Timm44 (Mitochondrial import inner membrane translocase subunit TIM44), Mesocricetus auratus

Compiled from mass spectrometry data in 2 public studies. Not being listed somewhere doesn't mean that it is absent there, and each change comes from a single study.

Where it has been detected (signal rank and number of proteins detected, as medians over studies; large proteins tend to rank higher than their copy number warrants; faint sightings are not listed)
BHK-21 cells [no. 570 of 7000 (1 study)]
inferior colliculus [no. 1000 of 5000 (1 study)]

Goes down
hamster BHK-21 fibroblast cells; 4 °C cold exposure vs 37 °C: 1.3x (n=4)